Mus musculus Sox6 – Transcription factor SOX-6

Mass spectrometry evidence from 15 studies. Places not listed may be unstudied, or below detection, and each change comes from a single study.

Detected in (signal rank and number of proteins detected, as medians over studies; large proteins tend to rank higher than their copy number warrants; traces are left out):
- spinal cord stem cell cultures: no. 840 of 4900 (1 study)
- reticulocytes: no. 1300 of 2000 (1 study)
- B16-F10 cells: no. 2600 of 7400 (1 study)
- cortical neurons: no. 4100 of 8600 (1 study)
- femur: no. 3800 of 6200 (1 study)
- spleen: no. 4900 of 8100 (4 studies, 3300 to 5700)

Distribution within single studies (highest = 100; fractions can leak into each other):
- fractions of neural stem cells: nucleus 100, whole 52, cytosol 36

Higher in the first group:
- brain of C57BL/6J mice; 4 weeks vs 1 week of age: 1.5x (n=9)
- sorted blood reticulocytes of mice; Ube2h conditional knockout (Vav1-Cre) vs wild type: 1.3x (n=3)
- sorted blood reticulocytes of mice; Maea conditional knockout (Vav1-Cre) vs wild type: 1.3x (n=2)

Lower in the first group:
- tibial bone marrow of adult male C57BL/6JCrl mice; adenine-induced chronic kidney disease vs control diet, both vehicle-treated: 1.8x (n=5)
- primary cortical neurons cultured from E16.5 C57BL/6 mouse embryos; NMDA-induced chemical LTD vs untreated: 1.3x (n=4)
- NIH3T3 mouse fibroblast stable clones expressing human Erk1; Erk1 R84S vs wild-type Erk1, day 3: 2.4x (n=3)
- NIH3T3 mouse fibroblast stable clones expressing human Erk1; Erk1 R84H vs wild-type Erk1, day 3: 3.9x (n=3)
- spleen of C57BL/6J mice; 4 weeks vs 1 week of age: 2.5x (n=10)
- spleen of C57BL/6J mice; 8 weeks vs 4 weeks of age: 2x (n=10)

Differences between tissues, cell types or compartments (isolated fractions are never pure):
- Mus musculus nuclear extract; kidney vs liver, ZT7: 1.7x higher (n=3)
- mouse neural stem cells; nucleus vs whole cell input: 1.9x higher (n=4)
- mouse neural stem cells; nucleus vs cytosol: 2.6x higher (n=4)

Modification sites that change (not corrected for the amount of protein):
- S411 phosphorylation (P40645): mouse Ba/F3 cells expressing FLT3-ITD with the insertion in the juxtamembrane domain; quizartinib (24 h) vs untreated: 1.7x higher (n=4)
- S411 phosphorylation (P40645): mouse NIH3T3 cell clones stably expressing human Erk1; day 3 vs day 1 after plating, wild-type Erk1: 2.7x higher (n=3)
- Y687 and/or Y689 phosphorylation (P40645): isolated pancreatic islets of mice; norepinephrine (30 min) vs untreated: 1.4x lower (n=3)